pepD (Aminoacyl-histidine dipeptidase) in Yersinia pestis

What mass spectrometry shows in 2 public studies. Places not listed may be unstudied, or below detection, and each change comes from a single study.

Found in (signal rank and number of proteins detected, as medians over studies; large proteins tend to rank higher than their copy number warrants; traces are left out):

- cultured cells | rank 230 of 1600 (1 study)
- flea proventriculus (Yersinia pestis with Xenopsylla cheopis) | rank 220 of 1300 (1 study)

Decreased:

- hdfR deletion vs wild type, grown at 37 °C, in Yersinia pestis KIM10+ grown in LB broth at 37 °C to mid-exponential phase: 1.9-fold (n=5)